**proC, Pyrroline-5-carboxylate reductase in Staphylococcus aureus [Q2FY68]**

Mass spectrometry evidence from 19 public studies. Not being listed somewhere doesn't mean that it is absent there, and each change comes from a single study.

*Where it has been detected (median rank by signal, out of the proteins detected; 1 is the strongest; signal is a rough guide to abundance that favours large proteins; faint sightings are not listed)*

* cultured cells  no. 500 of 1400 (17 studies, middle half 350 to 610)

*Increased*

* S. aureus Newman cultured in TSB; crizotinib (0.5x MIC, 1 h) vs untreated: 1.7-fold (n=3)
* Staphylococcus aureus USA300 LAC wild-type cells grown in TSB; 500 µM 2,2-dipyridyl (6 h) vs untreated: 1.8-fold (n=3)
* cells of Staphylococcus aureus USA300 LAC grown in TSB; 16 h vs 3 h of growth: 2.5-fold (n=4)
* secreted proteins from Staphylococcus aureus USA300 LAC cultures grown in TSB; 16 h vs 3 h of growth: 2.6-fold (n=4)
* Staphylococcus aureus USA300 JE2 cultures in BHI broth; cefazolin (16 µg/mL) vs untreated: 2.9-fold (n=3)
* Staphylococcus aureus JE2 (MRSA) cultures grown on agar; growth on bovine serum vs growth on BHI: 3.2-fold (n=5)

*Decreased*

* Staphylococcus aureus USA300 JE2 strains grown in Mueller-Hinton broth; monensin-resistant mutant 1 vs susceptible parent strain: 1.6-fold (n=2)
* Staphylococcus aureus USA300 JE2 strains grown in Mueller-Hinton broth; monensin-resistant mutant 2 vs susceptible parent strain: 1.5-fold (n=2)
* Staphylococcus aureus USA300 JE2 strains grown in Mueller-Hinton broth; monensin-resistant mutant 3 vs susceptible parent strain: 1.9-fold (n=2)
* Staphylococcus aureus USA300 JE2 strains grown in Mueller-Hinton broth; monensin-resistant mutant 4 vs susceptible parent strain: 1.7-fold (n=2)
* Staphylococcus aureus JE2 (MRSA) cultures grown on agar; growth in milk vs growth on bovine serum: 2.5-fold (n=5)